Small ArfGAP 1 (SMAP1) in Chlorocebus sabaeus

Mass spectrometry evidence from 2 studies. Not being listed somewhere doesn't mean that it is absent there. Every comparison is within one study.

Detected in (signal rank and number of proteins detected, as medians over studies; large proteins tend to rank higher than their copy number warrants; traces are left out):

COS-7 cells — #2100 of 7900 (1 study)
Vero E6 cells (Chlorocebus sabaeus with Severe acute respiratory syndrome coronavirus 2) — #2700 of 6100 (1 study)
Vero E6 cells — #3000 of 6100 (1 study)